# SM 34:2

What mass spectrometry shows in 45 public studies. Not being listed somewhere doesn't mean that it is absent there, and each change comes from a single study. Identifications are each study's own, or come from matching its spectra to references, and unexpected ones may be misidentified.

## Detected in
- blood plasma (Homo sapiens) [11 studies]
- blood serum (Homo sapiens) [4 studies]
- retina (Mus musculus) [4 studies]
- blood plasma (Mus musculus) [4 studies]
- sciatic nerve (Mus musculus) [3 studies]
- Huh-7 Lok cells (Homo sapiens) [2 studies]
- kidney (Mus musculus) [2 studies]
- liver (Mus musculus) [2 studies]
- lung airways (Mus musculus) [2 studies]
- eggs (Aedes albopictus) [1 study]
- blood plasma (Canis lupus familiaris) [1 study]
- Huh7 cells (Homo sapiens) [1 study]
- subcutaneous adipose tissue (Homo sapiens) [1 study]
- GSC 8-11 cells (Homo sapiens) [1 study]
- pancreatic cyst fluid (Homo sapiens) [1 study]
- skeletal muscle (Homo sapiens) [1 study]
- muscle (Homo sapiens) [1 study]
- prostate (Homo sapiens) [1 study]
- umbilical cord blood plasma (Homo sapiens) [1 study]
- cord blood plasma (Homo sapiens) [1 study]
- adipose stem cells (Homo sapiens) [1 study]
- Hep3B cells (Homo sapiens) [1 study]
- embryonic fibroblasts (Mus musculus) [1 study]
- embryonic stem cells (Mus musculus) [1 study]
- induced pluripotent stem cells (Mus musculus) [1 study]
- dorsal root ganglion (Mus musculus) [1 study]
- macrophages (Mus musculus) [1 study]
- skeletal muscle (Mus musculus) [1 study]
- paw skin (Mus musculus) [1 study]
- choroid/RPE (Mus musculus) [1 study]
- blood plasma (Rattus norvegicus) [1 study]
- supraspinatus muscle (Rattus norvegicus) [1 study]
- distal colon (Rattus norvegicus) [1 study]
- colon (Rattus norvegicus) [1 study]
- intestinal neoplasm (Rattus norvegicus) [1 study]

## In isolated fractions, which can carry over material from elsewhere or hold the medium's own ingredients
- blood plasma, lipoprotein fractions (Mus musculus) [1 study]

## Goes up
- high-fat diet vs control diet, at 16 weeks, in blood plasma of male C57BL/6 mice: 2× (n=10)
- high-fat diet vs control diet, at 24 weeks, in blood plasma of male C57BL/6 mice: 1.9× (n=8)
- infarct region 3 h after ischemia/reperfusion vs sham control, in left ventricle heart tissue of mice: 1.9× (n=6)
- infarct region 24 h after ischemia/reperfusion vs sham control, in left ventricle heart tissue of mice: 3.3× (n=6)
- infarct region 3 days after ischemia/reperfusion vs sham control, in left ventricle heart tissue of mice: 4.4× (n=6)
- infarct region 7 days after ischemia/reperfusion vs sham control, in left ventricle heart tissue of mice: 2.6× (n=6); this study has 2 more such comparisons

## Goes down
- diet reversal to 10% fat vs continued high-fat diet, at 24 weeks, in blood plasma of male C57BL/6 mice: 1.7× (n=8)

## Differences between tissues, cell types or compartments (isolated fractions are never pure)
- infarct vs remote region 3 days after ischemia/reperfusion, in left ventricle heart tissue of mice: 2.6× higher (n=6)